**RPS18 Small ribosomal subunit protein uS13, Sus scrofa**

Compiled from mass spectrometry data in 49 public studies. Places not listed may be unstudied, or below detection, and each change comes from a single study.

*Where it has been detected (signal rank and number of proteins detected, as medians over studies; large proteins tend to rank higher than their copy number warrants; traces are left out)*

pancreatic ductal organoids  #92 of 8300 (1 study)
pancreas  #87 of 6500 (2 studies, 80 to 94)
cecum  #77 of 3500 (1 study)
pituitary gland  #120 of 6400 (1 study)
WSL cells  #100 of 3300 (2 studies, 51 to 150)
oocytes  #78 of 1700 (1 study)
muscle satellite cells  #110 of 2700 (1 study)
proximal colon  #160 of 3500 (1 study)
distal colon  #150 of 3200 (1 study)
monocyte-derived macrophages (Sus scrofa with Suid alphaherpesvirus 1)  #39 of 200 (1 study)
peripheral blood mononuclear cells  #160 of 2800 (1 study)
stomach pylorus  #190 of 3000 (1 study)
IPEC-J2 cells (Sus scrofa with Salmonella enterica)  #160 of 2100 (1 study)
ileum  #200 of 3300 (1 study)
jejunum  #220 of 3500 (1 study)
duodenum  #230 of 3500 (1 study)
breast  #200 of 2200 (1 study)
liver  #310 of 3700 (2 studies, 190 to 430)
mandibular alveolar bone  #110 of 400 (1 study)
IPEC-J2 cells  #260 of 2000 (1 study)
bladder urothelium  #130 of 490 (1 study)
kidney  #350 of 3300 (1 study)
monocyte-derived macrophages (Sus scrofa with African swine fever virus)  #140 of 420 (2 studies, 54 to 220)
lung  #390 of 2800 (2 studies, 260 to 530)
small intestine submucosa  #290 of 1300 (1 study)
left ventricle  #580 of 5000 (1 study)
monocyte-derived macrophages  #140 of 270 (2 studies, 32 to 240)
maxillary alveolar bone  #180 of 430 (1 study)
airway leukocytes  #430 of 2400 (1 study)
retina  #240 of 650 (1 study)
lung  #630 of 4200 (2 studies, 130 to 1100)
jejunum (Sus scrofa domesticus with Porcine epidemic diarrhea virus)  #340 of 1300 (1 study)
skeletal muscle  #420 of 1800 (4 studies, 300 to 460)
left atrium  #730 of 5200 (1 study)
articular cartilage  #240 of 520 (1 study)
jejunum  #390 of 1300 (1 study)
right atrium  #770 of 5200 (1 study)
vocal fold  #440 of 1600 (1 study)
adenohypophysis  #580 of 2600 (1 study)
heart  #510 of 2000 (2 studies, 490 to 540)
right ventricle  #850 of 5000 (1 study)
skeletal muscle (upper arm)  #480 of 1600 (1 study)
caudate nucleus  #890 of 5100 (1 study)
stomach fundus  #620 of 2400 (1 study)
skeletal muscle (thigh)  #550 of 1700 (1 study)
longissimus dorsi muscle  #960 of 5100 (1 study)
heart left ventricle  #670 of 2400 (2 studies, 610 to 730)
WSL-R cells  #270 of 390 (1 study)
endometrium  #1000 of 5100 (1 study)
cerebral cortex  #1000 of 4600 (1 study)
liver  #600 of 1500 (1 study)
lung lower lobe  #910 of 3200 (1 study)
triceps brachii muscle  #500 of 950 (1 study)
lung upper lobe  #940 of 2900 (1 study)
anterior pituitary cells  #1400 of 6400 (1 study)
biceps femoris muscle  #540 of 910 (1 study)
granulosa cells  #1200 of 3700 (2 studies, 730 to 1600)
heart  #890 of 1400 (1 study)
fermented sausage (Sus scrofa with Lactococcus lactis)  #1100 of 1900 (1 study)

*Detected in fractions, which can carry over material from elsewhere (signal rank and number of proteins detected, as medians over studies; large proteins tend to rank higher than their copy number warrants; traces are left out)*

liver, microsomes  #130 of 1800 (1 study)
small intestine, extracellular matrix  #110 of 700 (1 study)
stomach, extracellular matrix  #120 of 560 (1 study)
gastric parietal cells, tubulovesicles  #690 of 2400 (1 study)

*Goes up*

liver microsomes of Göttingen minipigs | postnatal day 7 vs adult | 1.7× (n=4)
liver microsomes of Göttingen minipigs | postnatal day 3 vs adult | 2× (n=4)
liver microsomes of Göttingen minipigs | postnatal day 1 vs adult | 1.8× (n=4)
liver microsomes of Göttingen minipigs | gestational day 108 vs adult | 1.9× (n=4)

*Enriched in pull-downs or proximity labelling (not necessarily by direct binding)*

GFP-trap pull-downs from wild boar lung WSL cells stably expressing GFP or CP204L-GFP | CP204L-GFP pull-down vs GFP alone, both mock-infected | 3.8× (n=3)
GFP-trap pull-downs from wild boar lung WSL cells stably expressing GFP or CP204L-GFP | CP204L-GFP pull-down vs GFP alone, both infected with ASFV | 4× (n=4)
anti-GFP pull-downs from porcine WSL lung-derived cells expressing VPS39-GFP vs anti-GFP pull-downs from porcine WSL lung-derived cells expressing GFP | VPS39-GFP pull-down vs GFP alone, uninfected | 4.5× (n=3)
anti-GFP pull-downs from porcine WSL lung-derived cells expressing VPS39-GFP vs anti-GFP pull-downs from porcine WSL lung-derived cells expressing GFP | VPS39-GFP pull-down vs GFP alone, ASFV-infected | 8.6× (n=4)